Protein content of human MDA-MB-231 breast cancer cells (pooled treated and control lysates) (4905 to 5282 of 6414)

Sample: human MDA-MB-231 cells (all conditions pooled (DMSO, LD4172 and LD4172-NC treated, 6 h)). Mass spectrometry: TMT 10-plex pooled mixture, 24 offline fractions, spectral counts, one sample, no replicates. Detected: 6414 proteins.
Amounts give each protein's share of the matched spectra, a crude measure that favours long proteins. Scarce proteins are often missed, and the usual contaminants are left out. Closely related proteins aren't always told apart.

rank	gene	accession	share (ppm)
4905	KLHL22	Q53GT1	55
4906	PDCD4	Q53EL6	55
4907	MED22	Q15528	55
4908	SURF2	Q15527	55
4909	TNIP1	Q15025	55
4910	ESPL1	Q14674	55
4911	DHX34	Q14147	55
4912	BMPR2	Q13873	55
4913	RAB31	Q13636	55
4914	ITPK1	Q13572	55
4915	PKD2	Q13563	55
4916	TARBP1	Q13395	55
4917	TROAP	Q12815	55
4918	ATP7A	Q04656	55
4919	DDI2	Q5TDH0	55
4920	SLFN13	Q68D06	55
4921	AKAP12	Q02952	55
4922	MRM1	Q6IN84	55
4923	HLA-E	P13747	55
4924	RAF1	P04049	55
4925	HKDC1	Q2TB90	55
4926	LRP6	O75581	55
4927	CDC37L1	Q7L3B6	55
4928	USP54	Q70EL1	55
4929	STXBP4	Q6ZWJ1	55
4930	ANKS3	Q6ZW76	55
4931	DENND5B	Q6ZUT9	55
4932	ATP9B	O43861	55
4933	DNAJC14	Q6Y2X3	55
4934	DHRS13	Q6UX07	55
4935	AFTPH	Q6ULP2	55
4936	SAMD1	Q6SPF0	55
4937	TATDN1	Q6P1N9	55
4938	RPUSD3	Q6P087	55
4939	NEPRO	Q6NW34	55
4940	CEBPZ	Q03701	55
4941	FAM83H	Q6ZRV2	55
4942	NRG1	Q02297	55
4943	MGAT1	P26572	55
4944	ATP5PB	P24539	55
4945	TAF1	P21675	55
4946	PTMS	P20962	55
4947	AGA	P20933	55
4948	ATF6B	Q99941	55
4949	NUDT4	Q9NZJ9	55
4950	PTBP2	Q9UKA9	55
4951	ZSWIM8	A7E2V4	55
4952	AP4M1	O00189	55
4953	CDC7	O00311	55
4954	TRIM38	O00635	55
4955	GOSR2	O14653	55
4956	STX7	O15400	55
4957	SUV39H1	O43463	55
4958	HTRA2	O43464	55
4959	GSTZ1	O43708	55
4960	MRPS35	P82673	55
4961	YY1	P25490	55
4962	C2CD2L	O14523	55
4963	TEAD1	P28347	55
4964	CDC34	P49427	55
4965	GPSM2	P81274	55
4966	GK/GK3	P32189	55
4967	PIP4K2B	P78356	55
4968	YPEL5	P62699	55
4969	CDH4	P55283	55
4970	PRKAG1	P54619	55
4971	IDH3G	P51553	55
4972	NUDT2	P50583	55
4973	OXCT1	P55809	55
4974	EIF2D	P41214	55
4975	TGFBR2	P37173	55
4976	RFX5	P48382	55
4977	ALDH3B1	P43353	55
4978	PIK3CB	P42338	55
4979	DHPS	P49366	55
4980	EMC8	O43402	44
4981	SAP30	O75446	44
4982	USP12	O75317	44
4983	ATP9A	O75110	44
4984	NOS1AP	O75052	44
4985	EIF1B/EIF1	O60739	44
4986	FADS1	O60427	44
4987	TLR2	O60603	44
4988	B4GALT3	O60512	44
4989	O60344	O60344	44
4990	NDUFB3	O43676	44
4991	LYRM1	O43325	44
4992	RBBP9	O75884	44
4993	WIPF1	O43516	44
4994	HSBP1	O75506	44
4995	CHEK2	O96017	44
4996	CCNK	O75909	44
4997	ARL6IP5	O75915	44
4998	ATP5MG	O75964	44
4999	TM7SF2	O76062	44
5000	NDUFC2	O95298	44
5001	MOCS2	O96007	44
5002	DHFR	P00374	44
5003	TGFB1	P01137	44
5004	CLEC3B	P05452	44
5005	MRPL3	P09001	44
5006	B4GALT1	P15291	44
5007	CAPN5	O15484	44
5008	NAGA	P17050	44
5009	FAH	P16930	44
5010	CLOCK	O15516	44
5011	VPS26B	Q4G0F5	44
5012	CLIC2	O15247	44
5013	CETN3	O15182	44
5014	COL5A1	P20908	44
5015	PRKACB	P22694	44
5016	TRA2A	Q13595	44
5017	CDK13	Q14004	44
5018	HDAC2	Q92769	44
5019	BTBD1	Q9H0C5	44
5020	RAP2C	Q9Y3L5	44
5021	NUMBL	Q9Y6R0	44
5022	HMGB2	P26583	44
5023	MAOB	P27338	44
5024	PIP4K2A	P48426	44
5025	CSNK1D	P48730	44
5026	PURA	Q00577	44
5027	ABI1	Q8IZP0	44
5028	FAM76A	Q8TAV0	44
5029	ANP32B	Q92688	44
5030	CMSS1	Q9BQ75	44
5031	IQCA1L	A6NCM1	44
5032	DDTL/DDT	A6NHG4	44
5033	NUDT19	A8MXV4	44
5034	HAX1	O00165	44
5035	MEN1	O00255	44
5036	GET1	O00258	44
5037	COX7A2L	O14548	44
5038	PRRG1	O14668	44
5039	ACOT8	O14734	44
5040	PHYH	O14832	44
5041	AURKA	O14965	44
5042	RAB29	O14966	44
5043	SLC9A1	P19634	44
5044	SZRD1	Q7Z422	44
5045	CTSS	P25774	44
5046	PSMB4	P28070	44
5047	MARCHF5	Q9NX47	44
5048	ALKBH4	Q9NXW9	44
5049	COA4	Q9NYJ1	44
5050	EIF2AK3	Q9NZJ5	44
5051	CCDC167	Q9P0B6	44
5052	DNAH2	Q9P225	44
5053	RERE	Q9P2R6	44
5054	SEL1L	Q9UBV2	44
5055	CNOT8	Q9UFF9	44
5056	NIPSNAP3A	Q9UFN0	44
5057	CGGBP1	Q9UFW8	44
5058	TUBGCP4	Q9UGJ1	44
5059	POLG2	Q9UHN1	44
5060	NRBP1	Q9UHY1	44
5061	FBXO2	Q9UK22	44
5062	DENND2A	Q9ULE3	44
5063	NENF	Q9UMX5	44
5064	MINPP1	Q9UNW1	44
5065	SLC7A11	Q9UPY5	44
5066	BCS1L	Q9Y276	44
5067	ITM2B	Q9Y287	44
5068	COQ6	Q9Y2Z9	44
5069	FCF1	Q9Y324	44
5070	NDUFAF1	Q9Y375	44
5071	SF3B6	Q9Y3B4	44
5072	FIS1	Q9Y3D6	44
5073	LRRC42	Q9Y546	44
5074	UBIAD1	Q9Y5Z9	44
5075	FKBP7	Q9Y680	44
5076	OXSM	Q9NWU1	44
5077	PLEKHJ1	Q9NW61	44
5078	INTS10	Q9NVR2	44
5079	HDHD2	Q9H0R4	44
5080	WDR83	Q9BRX9	44
5081	NTPCR	Q9BSD7	44
5082	TMEM70	Q9BUB7	44
5083	RNF126	Q9BV68	44
5084	NTMT1	Q9BV86	44
5085	MLST8	Q9BVC4	44
5086	TIPIN	Q9BVW5	44
5087	IFT27	Q9BW83	44
5088	FUNDC2	Q9BWH2	44
5089	SLC26A6	Q9BXS9	44
5090	COMMD5	Q9GZQ3	44
5091	SKIC8	Q9GZS3	44
5092	WWTR1	Q9GZV5	44
5093	TMX4	Q9H1E5	44
5094	PXMP2	Q9NR77	44
5095	MTIF3	Q9H2K0	44
5096	RASSF4	Q9H2L5	44
5097	DPH5	Q9H2P9	44
5098	BOLA2	Q9H3K6	44
5099	SENP3	Q9H4L4	44
5100	MED20	Q9H944	44
5101	ATP6V0A4	Q9HBG4	44
5102	PLGRKT	Q9HBL7	44
5103	MRS2	Q9HD23	44
5104	CD320	Q9NPF0	44
5105	UBN1	Q9NPG3	44
5106	PFDN4	Q9NQP4	44
5107	POLE4	Q9NR33	44
5108	DNMT3A	Q9Y6K1	44
5109	MAU2	Q9Y6X3	44
5110	SLC25A4	P12235	44
5111	VKORC1	Q9BQB6	44
5112	MLF2	Q15773	44
5113	ARHGAP31	Q2M1Z3	44
5114	HSDL1	Q3SXM5	44
5115	CYBRD1	Q53TN4	44
5116	TEX30	Q5JUR7	44
5117	EMC10	Q5UCC4	44
5118	RNF220	Q5VTB9	44
5119	JMJD6	Q6NYC1	44
5120	ARMCX2	Q7L311	44
5121	VKORC1L1	Q8N0U8	44
5122	GPRC5A	Q8NFJ5	44
5123	PMEPA1	Q969W9	44
5124	L3HYPDH	Q96EM0	44
5125	MIEN1	Q9BRT3	44
5126	SP3	Q02447	44
5127	INPP5K	Q9BT40	44
5128	PRR14	Q9BWN1	44
5129	MND1	Q9BWT6	44
5130	ARL6	Q9H0F7	44
5131	DNAJC5	Q9H3Z4	44
5132	NXT2/NXT1	Q9NPJ8	44
5133	CHRAC1	Q9NRG0	44
5134	TAS2R14	Q9NYV8	44
5135	DPM3	Q9P2X0	44
5136	COMMD3	Q9UBI1	44
5137	SERGEF	Q9UGK8	44
5138	MRPS33	Q9Y291	44
5139	MPC1	Q9Y5U8	44
5140	HMGN3	Q15651	44
5141	MRPS6	P82932	44
5142	MYL9	P24844	44
5143	SURF4	O15260	44
5144	GFAP	P14136	44
5145	RBBP7	Q16576	44
5146	ACTR3B	Q9P1U1	44
5147	ABL1	P00519	44
5148	BTF3L4	Q96K17	44
5149	TMOD2	Q9NZR1	44
5150	FAM221A	A4D161	44
5151	MTMR11	A4FU01	44
5152	MCRIP1	C9JLW8	44
5153	PTGES	O14684	44
5154	CDIPT	O14735	44
5155	UQCRQ	O14949	44
5156	CTDSPL	O15194	44
5157	VAMP4	O75379	44
5158	MRPS11	P82912	44
5159	ATP6AP2	O75787	44
5160	NEBL	O76041	44
5161	SNRPC	P09234	44
5162	CD46	P15529	44
5163	CD82	P27701	44
5164	PFN2	P35080	44
5165	GLRX	P35754	44
5166	ATP5MC3	P48201	44
5167	F2RL1	P55085	44
5168	UFM1	P61960	44
5169	UBE2D2	P62837	44
5170	POLR2L	P62875	44
5171	RBX1	P62877	44
5172	UTP23	Q9BRU9	44
5173	UQCC2	Q9BRT2	44
5174	NUDT12	Q9BQG2	44
5175	EMC4	Q5J8M3	44
5176	ARFRP1	Q13795	44
5177	IQCB1	Q15051	44
5178	RNPS1	Q15287	44
5179	RGN	Q15493	44
5180	TSN	Q15631	44
5181	TAB1	Q15750	44
5182	NDUFA5	Q16718	44
5183	MICB	Q29980	44
5184	VMA21	Q3ZAQ7	44
5185	PREPL	Q4J6C6	44
5186	MIX23	Q4VC31	44
5187	PHLDA2	Q53GA4	44
5188	TAF1B	Q53T94	44
5189	COA6	Q5JTJ3	44
5190	MRPL28	Q13084	44
5191	ABHD17B	Q5VST6	44
5192	GKAP1	Q5VSY0	44
5193	ZFAND6	Q6FIF0	44
5194	JADE1	Q6IE81	44
5195	MYORG	Q6NSJ0	44
5196	ARMCX5	Q6P1M9	44
5197	PRMT9	Q6P2P2	44
5198	WDR73	Q6P4I2	44
5199	RPL22L1	Q6P5R6	44
5200	ANKRD16	Q6P6B7	44
5201	KCTD18	Q6PI47	44
5202	OGFOD3	Q6PK18	44
5203	BLOC1S2	Q6QNY1	44
5204	FADD	Q13158	44
5205	PUDP	Q08623	44
5206	DSTYK	Q6XUX3	44
5207	HNMT	P50135	44
5208	GATD3	P0DPI2	44
5209	SLC7A1	P30825	44
5210	NUP62	P37198	44
5211	TEC	P42680	44
5212	PRCP	P42785	44
5213	MTHFR	P42898	44
5214	GRK6	P43250	44
5215	CDKN1B	P46527	44
5216	RABIF	P47224	44
5217	TFPI2	P48307	44
5218	FNTB	P49356	44
5219	SRP9	P49458	44
5220	CLK1	P49759	44
5221	PPT1	P50897	44
5222	ZFP36L1	Q07352	44
5223	VAMP7	P51809	44
5224	AFF1	P51825	44
5225	NDUFA8	P51970	44
5226	SUCLG1	P53597	44
5227	MANF	P55145	44
5228	RPS29	P62273	44
5229	PPP3R1	P63098	44
5230	SEC11A	P67812	44
5231	FAM193A	P78312	44
5232	RNF4	P78317	44
5233	RPP30	P78346	44
5234	LRP2	P98164	44
5235	RAD51	Q06609	44
5236	LAYN	Q6UX15	44
5237	MOB2	Q70IA6	44
5238	SLC29A1	Q99808	44
5239	SCRN2	Q96FV2	44
5240	TANK	Q92844	44
5241	RBPMS	Q93062	44
5242	BORCS5	Q969J3	44
5243	FAM162A	Q96A26	44
5244	RPE	Q96AT9	44
5245	SARAF	Q96BY9	44
5246	GALM	Q96C23	44
5247	SLC7A6OS	Q96CW6	44
5248	NUDT16	Q96DE0	44
5249	RMC1	Q96DM3	44
5250	ATG4C	Q96DT6	44
5251	MTBP	Q96DY7	44
5252	SGF29	Q96ES7	44
5253	CHMP6	Q96FZ7	44
5254	IP6K1	Q92551	44
5255	MED8	Q96G25	44
5256	ZBED3	Q96IU2	44
5257	ABHD14B	Q96IU4	44
5258	L3MBTL3	Q96JM7	44
5259	TMEM87B	Q96K49	44
5260	VSTM2L	Q96N03	44
5261	TRERF1	Q96PN7	44
5262	NEK1	Q96PY6	44
5263	BTBD9	Q96Q07	44
5264	HHIP	Q96QV1	44
5265	MED15	Q96RN5	44
5266	SDF2	Q99470	44
5267	DOK1	Q99704	44
5268	PIGK	Q92643	44
5269	SEC14L1	Q92503	44
5270	FRA10AC1	Q70Z53	44
5271	MB21D2	Q8IYB1	44
5272	DPH6	Q7L8W6	44
5273	PHF5A	Q7RTV0	44
5274	GSTA5	Q7RTV2	44
5275	RHOC	P08134	44
5276	NLRX1	Q86UT6	44
5277	KIF27	Q86VH2	44
5278	RPS19BP1	Q86WX3	44
5279	COMMD2	Q86X83	44
5280	RELL1	Q8IUW5	44
5281	LYSMD2	Q8IV50	44
5282	NELFCD	Q8IXH7	44